## Sus scrofa HAX1 HCLS1-associated protein X-1 [F1RGL0]

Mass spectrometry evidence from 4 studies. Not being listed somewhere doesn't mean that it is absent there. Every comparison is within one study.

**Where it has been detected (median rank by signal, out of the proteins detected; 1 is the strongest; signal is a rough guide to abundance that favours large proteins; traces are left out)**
liver [no. 2600 of 5600 (1 study)]
pancreatic ductal organoids [no. 3600 of 8300 (1 study)]
anterior pituitary cells [no. 3400 of 6400 (1 study)]
pancreas [no. 4100 of 6900 (1 study)]